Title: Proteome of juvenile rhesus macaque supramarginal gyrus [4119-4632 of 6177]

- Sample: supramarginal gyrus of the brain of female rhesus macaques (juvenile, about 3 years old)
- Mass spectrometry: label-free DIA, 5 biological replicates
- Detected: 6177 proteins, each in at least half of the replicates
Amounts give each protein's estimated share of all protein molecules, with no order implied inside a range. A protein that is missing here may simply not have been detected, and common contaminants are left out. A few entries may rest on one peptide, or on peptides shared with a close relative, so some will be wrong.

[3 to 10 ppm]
- A0A0H4LDU5, Immunglobulin light chain variable region
- A0A1D5Q0L6
- A0A1D5Q2M3
- A0A1D5Q2U4
- A0A1D5Q5U3
- A0A1D5Q7Z2
- A0A1D5Q8L9
- A0A1D5Q9J4
- A0A1D5QAY6
- A0A1D5QB90
- A0A1D5QBC4, RNA-binding protein 3
- A0A1D5QCX5
- A0A1D5QDD6
- A0A1D5QG28
- A0A1D5QGA5
- A0A1D5QGK1
- A0A1D5QH53
- A0A1D5QHR8
- A0A1D5QIE6
- A0A1D5QIR6
- A0A1D5QIY5
- A0A1D5QJ95
- A0A1D5QJL0
- A0A1D5QJP3
- A0A1D5QKS3
- A0A1D5QLS5
- A0A1D5QNA3
- A0A1D5QNH0
- A0A1D5QPP4
- A0A1D5QQ59
- A0A1D5QSN9
- A0A1D5QUF7
- A0A1D5QW19
- A0A1D5QYW4
- A0A1D5QZ30
- A0A1D5QZN6
- A0A1D5R074
- A0A1D5R1E8
- A0A1D5R216
- A0A1D5R3L5
- A0A1D5R4E3
- A0A1D5R668
- A0A1D5R6Y2
- A0A1D5R7T5
- A0A1D5R823
- A0A1D5R8K1
- A0A1D5RCM4
- A0A1D5RE61
- A0A1D5RET4
- A0A1D5RFM4
- A0A1D5RHY7
- A0A1D5RIV1
- A0A1D5RJM4
- A0A1D5RJR7
- A0A1D5RK01
- A0A1D5RL85
- ABCF1, ATP binding cassette subfamily F member 1 [A0A1D5QHA7]
- ABHD5, 1-acylglycerol-3-phosphate O-acyltransferase ABHD5 [F6SHS5]
- ABL2, Tyrosine-protein kinase [F7AU70]
- ABRAXAS2, Abraxas 2, BRISC complex subunit [F7EH83]
- ACBD3, Golgi resident protein GCP60 [F6QTK2]
- ACE, Angiotensin-converting enzyme [A0A1D5R9B8]
- ACOX1, Acyl-coenzyme A oxidase [F7D4I7]
- ADAM9, ADAM metallopeptidase domain 9 [F6SG12]
- ADGRA1, Adhesion G protein-coupled receptor A1 [F6VV76]
- AGFG2, ArfGAP with FG repeats 2 [A0A1D5QWW0]
- AGPAT1, 1-acyl-sn-glycerol-3-phosphate acyltransferase [F7HF22]
- AGPAT4, 1-acyl-sn-glycerol-3-phosphate acyltransferase delta [G7MR08]
- AGPS, Alkylglycerone-phosphate synthase [F6TGL3]
- AJAP1, Adherens junction-associated protein 1 [F7ERB1]
- AKT1S1, AKT1 substrate 1 [F6PK02]
- ALYREF, Aly/REF export factor [A0A1D5Q4N1]
- AMPD3, AMP deaminase [A0A1D5Q0J6]
- ANKRD34A, Ankyrin repeat domain 34A [G7MG31]
- ANKRD44, Ankyrin repeat domain 44 [A0A1D5Q9C1]
- ANKRD46, Ankyrin repeat domain 46 [A0A1D5QKQ1]
- AP4S1, AP complex subunit sigma [A0A1D5QTQ6]
- ARB2A, ARB2 cotranscriptional regulator A [I0FGB6]
- ARC, Activity-regulated cytoskeleton-associated protein [F7A2Y9]
- ARFIP1, ADP ribosylation factor interacting protein 1 [F6X0L5]
- ARHGEF18, Rho guanine nucleotide exchange factor 18 isoform b [H9F3R2]
- ARHGEF6, Rho guanine nucleotide exchange factor 6 [G7NRP9]
- ARL10, ADP ribosylation factor like GTPase 10 [F7BD04]
- ARMT1, Sugar phosphate phosphatase [F7H620]
- ARVCF, ARVCF delta catenin family member [A0A1D5R0F3]
- ATE1, Arginyl-tRNA--protein transferase 1 [F7E865]
- ATG16L1, Autophagy-related protein 16-1 [F7E8N5]
- ATG2B, Autophagy related 2B [F6PWT8]
- ATP2C1, Calcium-transporting ATPase [F7DC24]
- ATPAF2, ATP synthase mitochondrial F1 complex assembly factor 2 [H9YWY9]
- ATXN3, ubiquitinyl hydrolase 1 [A0A1D5QJ89]
- BAG2, BAG family molecular chaperone regulator 2 [F7DMF0]
- BCAT2, Branched-chain-amino-acid aminotransferase [F6ZG30]
- BCL11A, B-cell lymphoma/leukemia 11A isoform 2 [F6UND0]
- BNIP2, BCL2 interacting protein 2 [A0A1D5QI43]
- BRCC3, Lys-63-specific deubiquitinase [A0A1D5QCP2]
- BRINP2, BMP/retinoic acid inducible neural specific 2 [F6U723]
- BTF3, Transcription factor BTF3 [I0FHT3]
- C12orf23, Transmembrane protein 263 [F6WHZ2]
- C2CD2, C2 calcium dependent domain containing 2 [F7F447]
- C2CD4C, C2 calcium-dependent domain-containing protein 4C [F6YJ04]
- C3orf1, Complex I assembly factor TIMMDC1, mitochondrial [G7MKE1]
- C9orf72, C9orf72-SMCR8 complex subunit [F7G0U4]
- CACNB2, Voltage-dependent L-type calcium channel subunit beta-2 [A0A1D5R992]
- CAMLG, Guided entry of tail-anchored proteins factor [H9G0B7]
- CAPS, Calcyphosin [F7HI93]
- CARS2, Probable cysteine--tRNA ligase, mitochondrial [H9F349]
- CBLN4, Cerebellin-4 [F6UDG5]
- CBX5, Chromobox 5 [F7C841]
- CCDC43, Coiled-coil domain-containing protein 43 [F6TL42]
- CCDC88A, Coiled-coil domain containing 88A [F6VNU1]
- CCDC90B, Coiled-coil domain-containing protein 90B, mitochondrial [H9EVQ3]
- CD2BP2, CD2 cytoplasmic tail binding protein 2 [F7EIB6]
- CD82, Tetraspanin [G7NDI8]
- CDC42BPA, Serine/threonine-protein kinase MRCK alpha [F7GKD9]
- CDH18, Cadherin 18 [F7FMS7]
- CDH8, Cadherin 8 [F7A8W3]
- CDK12, Cyclin-dependent kinase 12 [F7DGS7]
- CDK5RAP3, CDK5 regulatory subunit-associated protein 3 [H9EVR2]
- CERS6, Ceramide synthase 6 [F7CYG3]
- CHCHD1, Coiled-coil-helix-coiled-coil-helix domain containing 1 [F6Q8D5]
- CHD4, Chromodomain-helicase-DNA-binding protein 4 [F6ZS61]
- CHML, Rab proteins geranylgeranyltransferase component A [G7MFL5]
- CIAO1, Probable cytosolic iron-sulfur protein assembly protein CIAO1 [F6SGP0]
- CLMN, Calmin [H9FZW5]
- CNOT10, CCR4-NOT transcription complex subunit 10 [I0FLB2]
- CNOT2, CCR4-NOT transcription complex subunit 2 [A0A1D5Q7D4]
- CNOT3, CCR4-NOT transcription complex subunit 3 [F6Y3K8]
- CNTNAP4, Contactin-associated protein-like 4 isoform 1 [H9G136]
- COMMD1, COMM domain-containing protein 1 [G7NA56]
- COMMD5, COMM domain-containing protein 5 [F7BU70]
- COMMD6, COMM domain-containing protein 6 [F7GXX0]
- COMMD7, COMM domain containing 7 [F7BFG0]
- COMMD8, COMM domain containing 8 [A0A1D5Q369]
- CPEB2, Cytoplasmic polyadenylation element binding protein 2 [F7D0T3]
- CRABP1, Cellular retinoic acid binding protein 1 [F7HEV1]
- CRHBP, Corticotropin-releasing factor-binding protein [F7DGB5]
- CSTF3, Cleavage stimulation factor subunit 3 [F7GX05]
- CTPS2, CTP synthase [G7NSB3]
- CYGB, Cytoglobin [H9FPJ4]
- DAAM1, Disheveled-associated activator of morphogenesis 1 [F7GYF1]
- DACT3, Dapper homolog 3 [H9FQC1]
- DAGLB, Diacylglycerol lipase-beta [F6T9G9]
- DECR2, Peroxisomal 2,4-dienoyl-CoA reductase [(3E)-enoyl-CoA-producing] [F6WJI8]
- DENND1A, DENN domain containing 1A [A0A1D5R2I8]
- DGKQ, Diacylglycerol kinase [F7HE38]
- DIAPH2, Diaphanous related formin 2 [F7HNB9]
- DIS3L2, DIS3-like exonuclease 2 [H9FPW8]
- DNAJB5, DnaJ heat shock protein family (Hsp40) member B5 [G7NFF1]
- DNAJC13, DnaJ heat shock protein family (Hsp40) member C13 [A0A1D5Q805]
- DNLZ, DNL-type zinc finger [F7DSH9]
- DPM1, Dolichol-phosphate mannosyltransferase subunit 1 [F7H498]
- DPP9, dipeptidyl-peptidase IV [H9G1M0]
- DPY30, Protein dpy-30 homolog [F7GJI8]
- DRG1, Developmentally regulated GTP binding protein 1 [A0A1D5QD80]
- DYNLRB2, Dynein light chain roadblock-type 2 [A0A1D5Q3W2]
- DYRK1A, Dual specificity tyrosine-phosphorylation-regulated kinase 1A [F7FBT7]
- ECSIT, Evolutionarily conserved signaling intermediate in Toll pathway, mitochondrial [F7BSY7]
- EDC3, Enhancer of mRNA-decapping protein 3 [F7GKJ5]
- EFEMP1, EGF-containing fibulin-like extracellular matrix protein 1 [G7NA36]
- EGK_00246, UBA domain-containing protein [G7MH17]
- EGK_00754, Epidermal growth factor receptor substrate 15 [G7MGZ5]
- EGK_01228, Threonine--tRNA ligase, mitochondrial [G7MDH6]
- EGK_01965, BAT2 N-terminal domain-containing protein [G7MFB9]
- EGK_03208, Ethanolamine kinase [G7N4F7]
- EGK_03470, Complex 1 LYR protein domain-containing protein [F7A7R3]
- EGK_04344, Acetoacetyl-CoA synthetase [G7N6B3]
- EGK_04781, Tensin-1 [G7N8W0]
- EGK_04800, E3 ubiquitin-protein ligase RNF25 [G7N8X7]
- EGK_06282, Nucleoporin Nup160 [G7NDE9]
- EGK_06629, Nuclear pore complex protein Nup98-Nup96 [G7NE74]
- EGK_06982, NLR family member X1 [G7NCK0]
- EGK_07189, Protein transport protein sec16 [G7NF70]
- EGK_07760, Frataxin, mitochondrial [G7NGA0]
- EGK_08023, Sedoheptulokinase [G7NHV6]
- EGK_08045, Arachidonate 15-lipoxygenase [G7NHX5]
- EGK_08271, Smith-Magenis syndrome chromosomal region candidate gene 8 protein [G7NJ31]
- EGK_08731, Signal transducer and activator of transcription [G7NIK9]
- EGK_09644, CUGBP Elav-like family member 4 [G7NKM3]
- EGK_10274, Epidermal growth factor receptor substrate 15-like 1 [G7NMP3]
- EGK_10340, Kelch-like protein 26 [G7NNF1]
- EGK_10594, Leucine-rich repeat and fibronectin type III domain-containing protein 1 [G7NNK5]
- EGK_11415, Phosphatidate cytidylyltransferase, mitochondrial [G7MKQ1]
- EGK_11633, Zinc finger piccolo-type domain-containing protein [G7MIM0]
- EGK_12150, 3-oxoacyl-[acyl-carrier-protein] synthase, mitochondrial [G7MJY6]
- EGK_12206, LIM zinc-binding domain-containing protein [G7MK81]
- EGK_12553, Synaptotagmin-17 [G7NPS1]
- EGK_14004, DUF4097 domain-containing protein [G7MM17]
- EGK_14438, Phenylalanine--tRNA ligase, mitochondrial [G7MQH9]
- EGK_15245, Nesprin-1 [G7MQ38]
- EGK_15318, mitogen-activated protein kinase kinase kinase [G7MQA2]
- EGK_15513, Afadin [G7MR78]
- EGK_15853, receptor protein-tyrosine kinase [G7MT85]
- EGK_16061, Bardet-Biedl syndrome 7 protein homolog [G7MRW8]
- EGK_16865, Probable ATP-dependent RNA helicase DDX46 [G7MUD1]
- EGK_18301, Protein PALS1 [G7MYB8]
- EGK_18699, Mitochondrial peptide methionine sulfoxide reductase [G7N0I9]
- EGK_19037, RPE-spondin [G7MZJ3]
- EGK_19744, J domain-containing protein [G7N273]
- EGK_19777, ATP-dependent RNA helicase SUPV3L1, mitochondrial [G7N2A5]
- EGK_19801, RUN and FYVE domain-containing protein 2 [G7N2C6]
- EGK_20166, Uroporphyrinogen-III synthase [G7N1D1]
- EGK_20470, Protein deacetylase HDAC6 [G7NR76]
- EGLN1, hypoxia-inducible factor-proline dioxygenase [I2CX88]
- ELFN1, Extracellular leucine rich repeat and fibronectin type III domain containing 1 [F7FK41]
- EPM2A, EPM2A glucan phosphatase, laforin [A0A1D5QSJ5]
- EPS8L2, Epidermal growth factor receptor kinase substrate 8-like protein 2 [A0A1D5R0H5]
- ERLEC1, Endoplasmic reticulum lectin [F6ZY27]
- F6PV37
- F6QIJ8
- F6QTW7
- F6S7L7
- F6SMC2
- F6TAX3
- F6VD19
- F6WN61
- F6WXI6
- F6Y5F5
- F6YJI3
- F6YLF6
- F6YUM0
- F6Z3X4
- F7A4L9
- F7A9S3
- F7AHN7
- F7ALQ3
- F7AS65
- F7BET0
- F7C4U6
- F7CBS4
- F7CZE2
- F7DT48
- F7EFW1, Ectonucleoside triphosphate diphosphohydrolase 1
- F7F0H8
- F7FQN1
- F7GK25
- F7GRE8
- F7GYY8
- F7H0S2
- F7H436
- F7HBU7
- F7HM20
- F7HQM6
- FAM151B, Family with sequence similarity 151 member B [A0A1D5RGS8]
- FAM186B, Family with sequence similarity 186 member B [F7A467]
- FBXO21, F-box protein 21 [F6VIF1]
- FBXO3, F-box only protein 3 [A0A1D5QSZ2]
- FERRY3, FERRY endosomal RAB5 effector complex subunit 3 [F6WBF0]
- FGF2, Fibroblast growth factor [F6SXE2]
- FHL3, Four and a half LIM domains protein 3 [A0A1D5QLX7]
- FKBP15, peptidylprolyl isomerase [A0A1D5R3B5]
- FLYWCH2, FLYWCH family member 2 [F7C0Y1]
- FMN2, Formin-2 [H9FEB3]
- FOXK1, Forkhead box protein K1 [F6WXZ2]
- FRMD4A, FERM domain containing 4A [A0A1D5Q0R4]
- FRZB, Secreted frizzled-related protein 3 [F7BWZ1]
- FUCA1, Tissue alpha-L-fucosidase [F6Z3H3]
- G3BP1, Ras GTPase-activating protein-binding protein 1 [F7GTP0]
- G7NEA2
- GBA2, Non-lysosomal glucosylceramidase [G7NFD0]
- GC, Vitamin D-binding protein [F6WR34]
- GCLM, Glutamate--cysteine ligase regulatory subunit [F6RLS0]
- GDPGP1, GDP-D-glucose phosphorylase 1 [F7FPR4]
- GEMIN4, Gem nuclear organelle associated protein 4 [F7DPP6]
- GEMIN5, Gem-associated protein 5 [F7HTP5]
- GMPR, GMP reductase [G7MQS5]
- GOLGA5, Golgin subfamily A member 5 [F6U7C5]
- GPR162, G protein-coupled receptor 162 [F7G1P0]
- GPSM1, G-protein-signaling modulator 1 [A0A1D5Q9V3]
- GRIK2, Glutamate receptor [A0A1D5QCT3]
- GRIK5, Glutamate receptor [H9FTE4]
- GRK5, G protein-coupled receptor kinase [F6Q976]
- GSTT1, glutathione transferase [A0A023JCR6]
- GUF1, GTP binding elongation factor GUF1 [A0A1D5Q9V5]
- H9FXN8
- H9H2M7
- HDDC2, HD domain containing 2 [F6Q5W6]
- HERC1, HECT-type E3 ubiquitin transferase [A0A1D5Q8J9]
- HEXA, Beta-hexosaminidase [F7GQ07]
- HHIPL2, HHIP like 2 [F7AZK3]
- HIKESHI, Protein Hikeshi [F7F804]
- HOOK1, Hook microtubule tethering protein 1 [F7A7W9]
- HPDL, 4-hydroxyphenylpyruvate dioxygenase [F7GQP6]
- HSPE1, 10 kDa heat shock protein, mitochondrial [F6W5E9]
- HYPK, Huntingtin interacting protein K [G7MX15]
- ITM2C, Integral membrane protein 2 [F7HLD2]
- JPH3, Junctophilin [H9FXK8]
- JUP, Junction plakoglobin [F7H7V0]
- KAZN, Kazrin, periplakin interacting protein [F6UZ94]
- KBTBD3, Kelch repeat and BTB domain containing 3 [F7GS68]
- KCNA4, Potassium voltage-gated channel subfamily A member 4 [F6QDP8]
- KCNH1, Potassium voltage-gated channel subfamily H member 1 isoform 1 [G7MEN1]
- KIAA0100, KIAA0100 [A0A1D5Q1M8]
- KIAA1109, Fragile site-associated protein [H9G0L4]
- KIAA1462, Junctional cadherin 5 associated [I0FTR3]
- KIAA1755, KIAA1755 [A0A1D5Q9X8]
- LACTB2, Endoribonuclease LACTB2 [G7MZI6]
- LARP6, La ribonucleoprotein 6, translational regulator [F7GPJ2]
- LARS2, leucine--tRNA ligase [G7MIU9]
- LBR, Delta(14)-sterol reductase LBR [F7EBC6]
- LCP1, Lymphocyte cytosolic protein 1 [F7A8Z5]
- LIMK1, LIM domain kinase 1 [H9ESB9]
- LMAN1, Lectin, mannose binding 1 [F6SS58]
- LOC100424620, Survival Motor Neuron Gemin2-binding domain-containing protein [A0A1D5QQ27]
- LOC114669765, Sulfotransferase [F6X606]
- LOC695047, Regulator of solute carriers 1 [A0A1D5QLY4]
- LOC716188, Nipsnap homolog 3B [F7BTR7]
- LPCAT1, Lysophosphatidylcholine acyltransferase 1 [A0A1D5QA90]
- LPGAT1, Lysophosphatidylglycerol acyltransferase 1 [F7D1M7]
- LRFN3, Leucine-rich repeat and fibronectin type-III domain-containing protein 3 [F7CQ48]
- LRFN4, Leucine-rich repeat and fibronectin type-III domain-containing protein 4 [H9FC45]
- LRRC20, Leucine rich repeat containing 20 [F7F6U7]
- LRRFIP1, LRR binding FLII interacting protein 1 [A0A1D5QS57]
- LRRFIP2, Leucine-rich repeat flightless-interacting protein 2 [A0A1D5R5D4]
- LUC7L, LUC7 like [G7NQC4]
- LYN, Tyrosine-protein kinase [A0A1D5QVT2]
- MACROH2A2, Core histone macro-H2A [F7GWS8]
- Mamu-A, MHC class I antigen [B8Q9I0]
- MAP4K3, Mitogen-activated protein kinase kinase kinase kinase [A0A1D5RJ28]
- MAPK8, Stress-activated protein kinase JNK [F6ZKC0]
- MEF2B, Myocyte enhancer factor 2B [A0A1D5R9Y5]
- MERTK, Tyrosine-protein kinase Mer [F6T7N0]
- MORN4, MORN repeat-containing protein 4 [F7GDK5]
- MRI1, Methylthioribose-1-phosphate isomerase [G7NLY1]
- MRPL10, Large ribosomal subunit protein uL10m [F7DIB5]
- MRPL4, Large ribosomal subunit protein uL4m [F7D9R7]
- MRPS24, Upregulator of cell proliferation [A0A1D5QPE4]
- MRPS30, Mitochondrial ribosomal protein S30 [F7FT74]
- MSI2, Musashi RNA binding protein 2 [F6WWK2]
- MTA2, Metastasis associated 1 family member 2 [F7EC89]
- MTM1, Myotubularin [F6Z4P3]
- MTMR7, Myotubularin related protein 7 [F6Q3V1]
- MUL1, Mitochondrial ubiquitin ligase activator of NFKB 1 [F7EZL0]
- MYCBP, MYC binding protein [A0A1D5QVN5]
- MYL1, Myosin light chain 1/3, skeletal muscle isoform [G7N8T7]
- MYO9A, Unconventional myosin-IXa [F6SBJ8]
- MZT1, Mitotic-spindle organizing protein 1 [G7NJF0]
- NAA80, N-alpha-acetyltransferase 80 [F7HA21]
- NBL1, Neuroblastoma suppressor of tumorigenicity 1 [A0A1D5Q2D2]
- NDUFAF5, Arginine-hydroxylase NDUFAF5, mitochondrial [F7EJI0]
- NECAP2, NECAP endocytosis associated 2 [F7G2X8]
- NEU4, Sialidase-4 [F7BQS5]
- NIPA1, NIPA magnesium transporter 1 [F6VNT0]
- NPTX2, Neuronal pentraxin 2 [F7H281]
- NRXN2, Neurexin-2-beta isoform beta [H9F9N4]
- NT5C2, Cytosolic purine 5'-nucleotidase [F7GXG1]
- NTNG1, Netrin G1 [A0A1D5QRK2]
- NUDT15, Nucleotide triphosphate diphosphatase NUDT15 [I0FT36]
- OGFR, Opioid growth factor receptor [F7BWY5]
- ORM1, Alpha-1-acid glycoprotein [F7H7G9]
- P2RX7, P2X purinoceptor [F6TSC2]
- PCSK2, Neuroendocrine convertase 2 [A0A1D5QBH3]
- PDLIM4, PDZ and LIM domain protein 4 [F7H1G7]
- PDYN, Proenkephalin-B [F6R267]
- PDZD8, PDZ domain-containing protein 8 [H9YVP1]
- PEX5, Peroxisomal targeting signal 1 receptor [F6YWE9]
- PHKA2, Phosphorylase b kinase regulatory subunit [F7B2V1]
- PHYH, Phytanoyl-CoA dioxygenase, peroxisomal [D7SD69]
- PIGS, Phosphatidylinositol glycan anchor biosynthesis class S [F6V7D0]
- PIGY, Protein preY, mitochondrial [G7MTD7]
- PIP4K2A, Phosphatidylinositol 5-phosphate 4-kinase type-2 alpha [F6TM02]
- PIP4P2, Phosphatidylinositol-4,5-bisphosphate 4-phosphatase [F7AAJ6]
- PITRM1, Presequence protease, mitochondrial [F7A1F3]
- PJA2, RING-type E3 ubiquitin transferase [G7MVI6]
- PKHD1, Fibrocystin [F6PQW5]
- PLA2G6, 85/88 kDa calcium-independent phospholipase A2 [F7HN20]
- PLCB4, 1-phosphatidylinositol 4,5-bisphosphate phosphodiesterase [A0A1D5R3H9]
- PLCD3, Phosphoinositide phospholipase C [F7GU82]
- PLCG1, 1-phosphatidylinositol 4,5-bisphosphate phosphodiesterase gamma [A0A1D5RKE8]
- PLCH2, Phosphoinositide phospholipase C [F7GTZ8]
- PLGRKT, Plasminogen receptor with a C-terminal lysine [F7HNT6]
- PLLP, Plasmolipin [A0A1D5QJ13]
- PLS1, Plastin 1 [F7EA87]
- PLSCR4, Phospholipid scramblase [F6WSR1]
- PMP2, Myelin P2 protein [A0A1D5RDW1]
- PNMA1, PNMA family member 1 [F7CEG4]
- PNPLA6, lysophospholipase [A0A1D5Q354]
- POLR2M, DNA-directed RNA polymerase II subunit GRINL1A [F7DXR1]
- PPFIA1, PTPRF interacting protein alpha 1 [A0A1D5QRP1]
- PPFIBP1, PPFIA binding protein 1 [A0A1D5QWA2]
- PPM1G, protein-serine/threonine phosphatase [A0A1D5QXU5]
- PPM1L, Protein phosphatase 1L [F7EXU3]
- PPP1R12B, Protein phosphatase 1 regulatory subunit [A0A1D5QL90]
- PPP6R3, Protein phosphatase 6 regulatory subunit 3 [A0A1D5QT84]
- PRKAB2, 5'-AMP-activated protein kinase subunit beta-2 [A0A1D5QWE9]
- PRMT2, Protein arginine N-methyltransferase 2 [F7ANL3]
- PRPF31, U4/U6 small nuclear ribonucleoprotein Prp31 [F6X6X6]
- PRPF40A, Pre-mRNA-processing factor 40 homolog A [F7GRV4]
- PSEN1, Presenilin [F7AGU8]
- PSME2, Proteasome activator complex subunit 2 [F7FF43]
- PTPRK, Receptor-type tyrosine-protein phosphatase kappa [A0A1D5Q8K7]
- QNG1, Queuosine 5'-phosphate N-glycosylase/hydrolase [F6WZW8]
- QPCTL, Glutaminyl-peptide cyclotransferase-like protein [F7E1J2]
- QRICH1, Glutamine rich 1 [H9FW80]
- RAB9B, small monomeric GTPase [F6WKY9]
- RABL2B, RAB, member of RAS onco family like 2B [A0A1D5R0Y0]
- RAD54L2, Helicase ARIP4 [A0A1D5Q8I1]
- RALYL, RNA-binding Raly-like protein isoform 1 [H9EMQ8]
- RASGRF1, Ras protein specific guanine nucleotide releasing factor 1 [G7MYG6]
- RCC2, Protein RCC2 [H9ZB97]
- RDH5, Biogenesis of lysosome-related organelles complex 1 subunit 1 [A0A1D5RBW9]
- REEP6, Receptor expression-enhancing protein [I0FWF5]
- RGCC, Regulator of cell cycle [F6PM60]
- RGMA, Repulsive guidance molecule BMP co-receptor a [A0A1D5R3Z5]
- RGS20, Regulator of G-protein signaling 20 [A0A1D5QM20]
- RIMS4, Regulating synaptic membrane exocytosis 4 [F7BRK3]
- RMND5A, RING-type E3 ubiquitin transferase [H9EQ69]
- RNF170, E3 ubiquitin-protein ligase RNF170 [G7MZ83]
- RNLS, Renalase, FAD dependent amine oxidase [F7CTL2]
- ROBO2, Roundabout guidance receptor 2 [F7F5B4]
- RPRD1B, Regulation of nuclear pre-mRNA domain-containing protein [F6ZTV4]
- RPS6KA3, Ribosomal protein S6 kinase [A0A1D5QWW8]
- RPS6KA4, non-specific serine/threonine protein kinase [F6SDH6]
- RTF1, RNA polymerase-associated protein RTF1 homolog [F6SCU9]
- RTN4RL1, Reticulon-4 receptor-like 1 [I2CTX1]
- RWDD3, RWD domain containing 3 [H9FQC9]
- SAMHD1, Deoxynucleoside triphosphate triphosphohydrolase SAMHD1 [G7N4W9]
- SCN8A, Sodium channel protein [F7AD73]
- SCRN2, Secernin-2 [F6VNV1]
- SDCBP, Syndecan binding protein [A0A1D5RHP0]
- SDSL, L-serine deaminase [F7BEL5]
- SEC63, Translocation protein SEC63 homolog [F7FPB6]
- SEH1L, Nucleoporin SEH1 [H9ESR2]
- SEPTIN10, Septin 10 [A0A1D5QPP0]
- SETD3, protein-histidine N-methyltransferase [F7DAH4]
- SF3B5, Splicing factor 3B subunit 5 [F6X220]
- SH3BP1, SH3 domain binding protein 1 [F6QUV4]
- SH3PXD2A, SH3 and PX domain-containing protein 2A [F7EWT0]
- SKIC2, Superkiller complex protein 2 [A0A1D5Q9D5]
- SLC25A44, Solute carrier family 25 member 44 [F7CJF0]
- SLC29A1, Heat shock protein 90 alpha family class B member 1 [F7GST2]
- SLC35F1, Solute carrier family 35 member F1 [A0A1D5QQQ2]
- SLC35F6, Solute carrier family 35 member F6 [F7AK24]
- SLC6A7, Transporter [F7BSV0]
- SLC6A9, Sodium- and chloride-dependent glycine transporter 1 [A0A1D5QDI0]
- SLITRK5, SLIT and NTRK like family member 5 [F7HHZ1]
- SLMAP, Sarcolemmal membrane-associated protein [F7H4Q4]
- SLTM, SAFB-like transcription modulator [A0A1D5QIK3]
- SMPD1, Sphingomyelin phosphodiesterase [F7C9N4]
- SNAP47, Synaptosomal-associated protein 47 [F7GP77]
- SNRNP40, U5 small nuclear ribonucleoprotein 40 kDa protein [F6SV59]
- SNX13, Sorting nexin-13 [F6T563]
- SNX18, Sorting nexin 18 [F7BS38]
- SORCS3, VPS10 domain-containing receptor SorCS3 [A0A1D5QTR1]
- SPART, Spartin [F6YG32]
- SPATA2, Spermatogenesis-associated protein 2 [F6YDM2]
- SPATA20, Spermatogenesis-associated protein 20 [F7H9L9]
- SPOCK2, Testican-2 [A0A1D5QIB9]
- SPON1, Spondin-1 [H9EU02]
- SPTLC1, Serine palmitoyltransferase 1 [H9FNT1]
- SQSTM1, Sequestosome-1 [H9G1C8]
- SSBP3, Single stranded DNA binding protein 3 [F7HMU7]
- SSH3, protein-serine/threonine phosphatase [F7AK49]
- ST8SIA3, ST8 alpha-N-acetyl-neuraminide alpha-2,8-sialyltransferase 3 [F7GIS7]
- STIM2, Stromal interaction molecule 2 [F7EUD7]
- STRBP, Spermatid perinuclear RNA-binding protein [F7H6I5]
- STX5, Syntaxin-5 [F7BHP2]
- TAB3, TGF-beta activated kinase 1 (MAP3K7) binding protein 3 [F6RZ83]
- TACO1, Translational activator of cytochrome c oxidase 1 [F7GT53]
- TAMM41, Phosphatidate cytidylyltransferase, mitochondrial [A0A1D5Q7C4]
- TANGO2, Transport and golgi organization 2 homolog [H9ERA9]
- TBC1D15, TBC1 domain family member 15 [A0A1D5QL52]
- TBC1D5, TBC1 domain family member 5 [A0A1D5Q232]
- TBCK, TBC1 domain containing kinase [A0A1D5Q5Q1]
- TBK1, Serine/threonine-protein kinase TBK1 [F7DBZ3]
- TCAF1, TRPM8 channel associated factor 1 [F7DCA7]
- TCERG1, Transcription elongation regulator 1 [A0A1D5Q9H3]
- TFRC, Transferrin receptor protein 1 [F6UX47]
- TGFBRAP1, Transforming growth factor beta receptor associated protein 1 [F7AVU5]
- TGM2, Protein-glutamine gamma-glutamyltransferase 2 [F6ZTT6]
- THOC3, THO complex subunit 3 [F6Y3W7]
- TIA1, TIA1 cytotoxic granule associated RNA binding protein [A0A1D5R335]
- TIAM1, TIAM Rac1 associated GEF 1 [A0A1D5Q8B9]
- TIMM17B, Translocase of inner mitochondrial membrane 17B [F6S5R4]
- TLE1, TLE family member 1, transcriptional corepressor [A0A1D5Q377]
- TM7SF2, Delta(14)-sterol reductase TM7SF2 [G7NCG0]
- TMEM106B, Transmembrane protein 106B [A0A1D5Q515]
- TMEM126B, Transmembrane protein 126B [F6WC76]
- TMEM192, Transmembrane protein 192 [A0A1D5RIE6]
- TMEM245, Transmembrane protein 245 [F6YZK4]
- TMEM258, Dolichyl-diphosphooligosaccharide-protein glycosyltransferase subunit TMEM258 [F7H3Z8]
- TMEM55B, Phosphatidylinositol-4,5-bisphosphate 4-phosphatase [F6T137]
- TMOD3, Tropomodulin-3 [F7C5M5]
- TRAPPC12, Trafficking protein particle complex subunit 12 [F6QS63]
- TRAPPC13, Trafficking protein particle complex subunit 13 [F6WE11]
- TRAPPC14, Trafficking protein particle complex subunit 14 [F7HJL4]
- TRAPPC2, Trafficking protein particle complex subunit 2 [F6Z6G0]
- TRHDE, Thyrotropin-releasing hormone-degrading ectoenzyme [F7G0I6]
- TRMT10C, tRNA methyltransferase 10 homolog C [F7EUC5]
- TSPAN13, Tetraspanin-13 [G7MLR5]
- TSPAN14, Tetraspanin [A0A1D5Q314]
- TTBK1, non-specific serine/threonine protein kinase [F6T5I5]
- TXLNA, Alpha-taxilin [G7MI83]
- U2SURP, U2 snRNP-associated SURP motif-containing protein [F7H294]
- UBE2R2, E2 ubiquitin-conjugating enzyme [H9FW97]
- UBE3C, Ubiquitin-protein ligase E3C [H9G2C0]
- UBQLN4, Ubiquilin-4 [F6R260]
- UBXN7, UBX domain-containing protein 7 [H9FSQ6]
- UCKL1, Uridine-cytidine kinase [H9FWB5]
- ULK3, Serine/threonine-protein kinase ULK3 [A0A1D5Q7J4]
- UNC119B, Protein unc-119 homolog B [I0FGY1]
- UQCC3, Ubiquinol-cytochrome-c reductase complex assembly factor 3 [F6SE25]
- USP32, Ubiquitin carboxyl-terminal hydrolase 32 [G7NI01]
- USP46, Ubiquitin carboxyl-terminal hydrolase 46 [H9EN50]
- USP47, Ubiquitin carboxyl-terminal hydrolase 47 [F6WNB6]
- VAMP4, Vesicle-associated membrane protein 4 [G7MFC1]
- VAMP7, Vesicle-associated membrane protein 7 [F6UTB2]
- VPS35L, VPS35 endosomal protein-sorting factor-like [A0A1D5QJC8]
- VPS37C, VPS37C subunit of ESCRT-I [F6V5N7]
- WDR54, WD repeat domain 54 [A0A1D5RKB7]
- YEATS4, YEATS domain-containing protein 4 [G7N7M0]
- ZC3H14, Zinc finger CCCH domain-containing protein 14 [F6Q8I2]
- ZC3H7B, Zinc finger CCCH-type containing 7B [F7C3P6]
- ZMPSTE24, CAAX prenyl protease [A0A1D5Q518]